PNP (Purine nucleoside phosphorylase) in Felis catus

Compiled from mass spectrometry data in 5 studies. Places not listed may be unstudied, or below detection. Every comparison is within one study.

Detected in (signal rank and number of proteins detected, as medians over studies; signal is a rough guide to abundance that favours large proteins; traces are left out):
connective tissue — rank 250 of 1800 (1 study)
renal medulla — rank 360 of 2400 (1 study)
renal cortex — rank 420 of 2600 (1 study)
brain — rank 310 of 1300 (1 study)
adipose tissue — rank 200 of 350 (1 study)
heart — rank 340 of 530 (1 study)
oocytes — rank 1100 of 3200 (1 study)